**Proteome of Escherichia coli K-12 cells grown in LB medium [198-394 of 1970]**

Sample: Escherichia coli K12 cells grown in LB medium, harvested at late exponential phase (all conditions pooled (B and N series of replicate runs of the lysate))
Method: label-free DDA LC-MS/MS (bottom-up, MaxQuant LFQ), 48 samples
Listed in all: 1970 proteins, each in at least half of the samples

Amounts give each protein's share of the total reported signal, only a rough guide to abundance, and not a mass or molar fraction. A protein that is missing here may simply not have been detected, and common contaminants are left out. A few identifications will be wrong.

| rank | gene name | protein name | abundance (%) |
| --- | --- | --- | --- |
| 198 | ileS | Isoleucine--tRNA ligase | 0.11 |
| 199 | arcA | Aerobic respiration control protein ArcA | 0.11 |
| 200 | sucA | 2-oxoglutarate dehydrogenase E1 component | 0.11 |
| 201 | slyD | FKBP-type peptidyl-prolyl cis-trans isomerase SlyD | 0.11 |
| 202 | guaB | Inosine-5'-monophosphate dehydrogenase | 0.11 |
| 203 | rpsR | Small ribosomal subunit protein bS18 | 0.11 |
| 204 | fabD | Malonyl CoA-acyl carrier protein transacylase | 0.11 |
| 205 | thrC | Threonine synthase | 0.11 |
| 206 | fkpA | FKBP-type peptidyl-prolyl cis-trans isomerase FkpA | 0.11 |
| 207 | gmhA | Phosphoheptose isomerase | 0.11 |
| 208 | gatA | PTS system galactitol-specific EIIA component | 0.1 |
| 209 | pheT | Phenylalanine--tRNA ligase beta subunit | 0.1 |
| 210 | aspS | Aspartate--tRNA ligase | 0.1 |
| 211 | lon | Lon protease | 0.1 |
| 212 | sodA | Superoxide dismutase [Mn] | 0.1 |
| 213 | rplU | Large ribosomal subunit protein bL21 | 0.1 |
| 214 | rpsU | Small ribosomal subunit protein bS21 | 0.1 |
| 215 | rpsN | Small ribosomal subunit protein uS14 | 0.099 |
| 216 | eda | KHG/KDPG aldolase | 0.099 |
| 217 | gpmI | 2,3-bisphosphoglycerate-independent phosphoglycerate mutase | 0.097 |
| 218 | gltX | Glutamate--tRNA ligase | 0.097 |
| 219 | mtlD | Mannitol-1-phosphate 5-dehydrogenase | 0.095 |
| 220 | infC | Translation initiation factor IF-3 | 0.094 |
| 221 | frdA | Fumarate reductase flavoprotein subunit | 0.094 |
| 222 | ettA | Energy-dependent translational throttle protein EttA | 0.092 |
| 223 | yccJ | Uncharacterized protein YccJ | 0.092 |
| 224 | surA | Chaperone SurA | 0.092 |
| 225 | rplP | Large ribosomal subunit protein uL16 | 0.091 |
| 226 | ynhG | Probable L,D-transpeptidase YnhG | 0.09 |
| 227 | qorA | Quinone oxidoreductase 1 | 0.09 |
| 228 | yfcZ | UPF0381 protein YfcZ | 0.09 |
| 229 | hldD | ADP-L-glycero-D-manno-heptose-6-epimerase | 0.09 |
| 230 | uxaC | Uronate isomerase | 0.09 |
| 231 | yegP | UPF0339 protein YegP | 0.089 |
| 232 | yeaD | Putative glucose-6-phosphate 1-epimerase | 0.089 |
| 233 | valS | Valine--tRNA ligase | 0.087 |
| 234 | crp | DNA-binding transcriptional dual regulator CRP | 0.087 |
| 235 | glnA | Glutamine synthetase | 0.087 |
| 236 | pepB | Peptidase B | 0.086 |
| 237 | katE | Catalase HPII | 0.086 |
| 238 | rpmA | Large ribosomal subunit protein bL27 | 0.084 |
| 239 | yqhD | NADPH-dependent aldehyde reductase YqhD | 0.084 |
| 240 | cbpA | Curved DNA-binding protein | 0.084 |
| 241 | rpsT | Small ribosomal subunit protein bS20 | 0.084 |
| 242 | gldA | Glycerol dehydrogenase | 0.084 |
| 243 | tdcF | Putative reactive intermediate deaminase TdcF | 0.083 |
| 244 | glpC | Anaerobic glycerol-3-phosphate dehydrogenase subunit C | 0.083 |
| 245 | ybgS | Uncharacterized protein YbgS | 0.083 |
| 246 | glmS | Glutamine--fructose-6-phosphate aminotransferase [isomerizing] | 0.083 |
| 247 | lysS | Lysine--tRNA ligase | 0.082 |
| 248 | gabT | 4-aminobutyrate aminotransferase GabT | 0.082 |
| 249 | rnr | Ribonuclease R | 0.081 |
| 250 | cspG | Cold shock-like protein CspG | 0.081 |
| 251 | yhhA | Uncharacterized protein YhhA | 0.081 |
| 252 | gabD | Succinate-semialdehyde dehydrogenase [NADP(+)] GabD | 0.081 |
| 253 | guaA | GMP synthase [glutamine-hydrolyzing] | 0.08 |
| 254 | metK | S-adenosylmethionine synthase | 0.08 |
| 255 | sspA | Stringent starvation protein A | 0.079 |
| 256 | pepT | Peptidase T | 0.079 |
| 257 | ivy | Inhibitor of vertebrate lysozyme | 0.079 |
| 258 | elaB | Protein ElaB | 0.078 |
| 259 | leuS | Leucine--tRNA ligase | 0.078 |
| 260 | ydfZ | Putative selenoprotein YdfZ | 0.077 |
| 261 | yaeH | UPF0325 protein YaeH | 0.077 |
| 262 | pspE | Thiosulfate sulfurtransferase PspE | 0.077 |
| 263 | trpB | Tryptophan synthase beta chain | 0.077 |
| 264 | asd | Aspartate-semialdehyde dehydrogenase | 0.077 |
| 265 | accC | Biotin carboxylase | 0.076 |
| 266 | fumA | Fumarate hydratase class I, aerobic | 0.076 |
| 267 | prlC | Oligopeptidase A | 0.076 |
| 268 | aldB | Aldehyde dehydrogenase B | 0.075 |
| 269 | prs | Ribose-phosphate pyrophosphokinase | 0.075 |
| 270 | ygfZ | tRNA-modifying protein YgfZ | 0.075 |
| 271 | cadA | Inducible lysine decarboxylase | 0.074 |
| 272 | rpiA | Ribose-5-phosphate isomerase A | 0.073 |
| 273 | ahpF | Alkyl hydroperoxide reductase subunit F | 0.073 |
| 274 | pfkA | ATP-dependent 6-phosphofructokinase isozyme 1 | 0.073 |
| 275 | dksA | RNA polymerase-binding transcription factor DksA | 0.072 |
| 276 | ribE | 6,7-dimethyl-8-ribityllumazine synthase | 0.072 |
| 277 | gstA | Glutathione S-transferase GstA | 0.071 |
| 278 | grxC | Glutaredoxin 3 | 0.07 |
| 279 | pepQ | Xaa-Pro dipeptidase | 0.07 |
| 280 | rpmG | Large ribosomal subunit protein bL33 | 0.07 |
| 281 | ftnA | Bacterial non-heme ferritin | 0.07 |
| 282 | fabA | 3-hydroxydecanoyl-[acyl-carrier-protein] dehydratase | 0.07 |
| 283 | galU | UTP--glucose-1-phosphate uridylyltransferase | 0.069 |
| 284 | tmaR | Pole-localizer protein TmaR | 0.069 |
| 285 | cnoX | Chaperedoxin | 0.069 |
| 286 | sdhA | Succinate dehydrogenase flavoprotein subunit | 0.069 |
| 287 | clpA | ATP-dependent Clp protease ATP-binding subunit ClpA | 0.069 |
| 288 | ppc | Phosphoenolpyruvate carboxylase | 0.069 |
| 289 | asnS | Asparagine--tRNA ligase | 0.069 |
| 290 | fabG | 3-oxoacyl-[acyl-carrier-protein] reductase FabG | 0.069 |
| 291 | clpP | ATP-dependent Clp protease proteolytic subunit | 0.069 |
| 292 | secB | Protein-export protein SecB | 0.069 |
| 293 | mlaC | Intermembrane phospholipid transport system binding protein MlaC | 0.068 |
| 294 | glnS | Glutamine--tRNA ligase | 0.068 |
| 295 | ldhA | D-lactate dehydrogenase | 0.067 |
| 296 | malP | Maltodextrin phosphorylase | 0.067 |
| 297 | secA | Protein translocase subunit SecA | 0.067 |
| 298 | gcvT | Aminomethyltransferase | 0.066 |
| 299 | kbl | 2-amino-3-ketobutyrate coenzyme A ligase | 0.066 |
| 300 | accA | Acetyl-coenzyme A carboxylase carboxyl transferase subunit alpha | 0.066 |
| 301 | manX | PTS system mannose-specific EIIAB component | 0.065 |
| 302 | pyrG | CTP synthase | 0.064 |
| 303 | pspA | Phage shock protein A | 0.064 |
| 304 | upp | Uracil phosphoribosyltransferase | 0.064 |
| 305 | gltI | Glutamate/aspartate import solute-binding protein | 0.063 |
| 306 | nusG | Transcription termination/antitermination protein NusG | 0.063 |
| 307 | ftsZ | Cell division protein FtsZ | 0.063 |
| 308 | trpA | Tryptophan synthase alpha chain | 0.063 |
| 309 | yghA | Uncharacterized oxidoreductase YghA | 0.063 |
| 310 | copA | Copper-exporting P-type ATPase | 0.063 |
| 311 | nuoG | NADH-quinone oxidoreductase subunit G | 0.062 |
| 312 | rpoZ | DNA-directed RNA polymerase subunit omega | 0.062 |
| 313 | glcB | Malate synthase G | 0.062 |
| 314 | typA | GTP-binding protein TypA/BipA | 0.062 |
| 315 | yahO | Uncharacterized protein YahO | 0.061 |
| 316 | maoP | Macrodomain Ori protein | 0.061 |
| 317 | mdoG | Glucans biosynthesis protein G | 0.061 |
| 318 | glmM | Phosphoglucosamine mutase | 0.061 |
| 319 | ybeZ | PhoH-like protein | 0.06 |
| 320 | hyaB | Hydrogenase-1 large chain | 0.06 |
| 321 | rne | Ribonuclease E | 0.06 |
| 322 | yggE | Uncharacterized protein YggE | 0.06 |
| 323 | ydfG | NADP-dependent 3-hydroxy acid dehydrogenase YdfG | 0.06 |
| 324 | rpoD | RNA polymerase sigma factor RpoD | 0.06 |
| 325 | ydgH | Protein YdgH | 0.059 |
| 326 | cysP | Thiosulfate-binding protein | 0.059 |
| 327 | fabF | 3-oxoacyl-[acyl-carrier-protein] synthase 2 | 0.059 |
| 328 | gyrA | DNA gyrase subunit A | 0.059 |
| 329 | ybiB | Uncharacterized protein YbiB | 0.059 |
| 330 | nadE | NH(3)-dependent NAD(+) synthetase | 0.059 |
| 331 | hinT | Purine nucleoside phosphoramidase | 0.059 |
| 332 | hpf | Ribosome hibernation promoting factor | 0.057 |
| 333 | elbB | Glyoxalase ElbB | 0.057 |
| 334 | metG | Methionine--tRNA ligase | 0.057 |
| 335 | manA | Mannose-6-phosphate isomerase | 0.056 |
| 336 | pheS | Phenylalanine--tRNA ligase alpha subunit | 0.056 |
| 337 | pgm | Phosphoglucomutase | 0.056 |
| 338 | pfkB | ATP-dependent 6-phosphofructokinase isozyme 2 | 0.056 |
| 339 | thrA | Bifunctional aspartokinase/homoserine dehydrogenase 1 | 0.055 |
| 340 | yajO | 1-deoxyxylulose-5-phosphate synthase YajO | 0.055 |
| 341 | fabH | Beta-ketoacyl-[acyl-carrier-protein] synthase III | 0.054 |
| 342 | efp | Elongation factor P | 0.054 |
| 343 | cpxR | Transcriptional regulatory protein CpxR | 0.053 |
| 344 | tyrS | Tyrosine--tRNA ligase | 0.052 |
| 345 | tolB | Tol-Pal system protein TolB | 0.052 |
| 346 | iscS | Cysteine desulfurase IscS | 0.052 |
| 347 | ydhR | Putative monooxygenase YdhR | 0.052 |
| 348 | zwf | Glucose-6-phosphate 1-dehydrogenase | 0.051 |
| 349 | aidB | Putative acyl-CoA dehydrogenase AidB | 0.051 |
| 350 | rplW | Large ribosomal subunit protein uL23 | 0.051 |
| 351 | cysI | Sulfite reductase [NADPH] hemoprotein beta-component | 0.05 |
| 352 | msyB | Acidic protein MsyB | 0.05 |
| 353 | sseA | 3-mercaptopyruvate sulfurtransferase | 0.05 |
| 354 | yjbR | Uncharacterized protein YjbR | 0.05 |
| 355 | gpr | L-glyceraldehyde 3-phosphate reductase | 0.05 |
| 356 | greA | Transcription elongation factor GreA | 0.05 |
| 357 | rpmH | Large ribosomal subunit protein bL34 | 0.05 |
| 358 | yniA | Probable ketoamine kinase YniA | 0.05 |
| 359 | cspA | Cold shock protein CspA | 0.05 |
| 360 | preT | NAD-dependent dihydropyrimidine dehydrogenase subunit PreT | 0.049 |
| 361 | minD | Septum site-determining protein MinD | 0.048 |
| 362 | rluD | Ribosomal large subunit pseudouridine synthase D | 0.048 |
| 363 | fldA | Flavodoxin 1 | 0.048 |
| 364 | dsbA | Thiol:disulfide interchange protein DsbA | 0.048 |
| 365 | trpS | Tryptophan--tRNA ligase | 0.048 |
| 366 | pepA | Cytosol aminopeptidase | 0.047 |
| 367 | dnaJ | Chaperone protein DnaJ | 0.047 |
| 368 | ygeY | Uncharacterized protein YgeY | 0.047 |
| 369 | bcp | Peroxiredoxin Bcp | 0.046 |
| 370 | csrA | Carbon storage regulator | 0.046 |
| 371 | frmA | S-(hydroxymethyl)glutathione dehydrogenase | 0.046 |
| 372 | hdhA | 7alpha-hydroxysteroid dehydrogenase | 0.046 |
| 373 | pdxJ | Pyridoxine 5'-phosphate synthase | 0.046 |
| 374 | dhaK | PEP-dependent dihydroxyacetone kinase, dihydroxyacetone-binding subunit DhaK | 0.046 |
| 375 | ybgI | GTP cyclohydrolase 1 type 2 homolog | 0.045 |
| 376 | hisS | Histidine--tRNA ligase | 0.045 |
| 377 | sra | Stationary-phase-induced ribosome-associated protein | 0.045 |
| 378 | polA | DNA polymerase I | 0.045 |
| 379 | ppsA | Phosphoenolpyruvate synthase | 0.045 |
| 380 | yggX | Probable Fe(2+)-trafficking protein | 0.045 |
| 381 | aroG | Phospho-2-dehydro-3-deoxyheptonate aldolase, Phe-sensitive | 0.044 |
| 382 | eco | Ecotin | 0.044 |
| 383 | menB | 1,4-dihydroxy-2-naphthoyl-CoA synthase | 0.044 |
| 384 | dapA | 4-hydroxy-tetrahydrodipicolinate synthase | 0.044 |
| 385 | yfbU | UPF0304 protein YfbU | 0.044 |
| 386 | ppiA | Peptidyl-prolyl cis-trans isomerase A | 0.044 |
| 387 | moaB | Molybdenum cofactor biosynthesis protein B | 0.043 |
| 388 | ndk | Nucleoside diphosphate kinase | 0.043 |
| 389 | prfB | Peptide chain release factor RF2 | 0.043 |
| 390 | accD | Acetyl-coenzyme A carboxylase carboxyl transferase subunit beta | 0.043 |
| 391 | yicC | Endoribonuclease YicC | 0.043 |
| 392 | deoA | Thymidine phosphorylase | 0.042 |
| 393 | yciN | Protein YciN | 0.042 |
| 394 | deaD | ATP-dependent RNA helicase DeaD | 0.042 |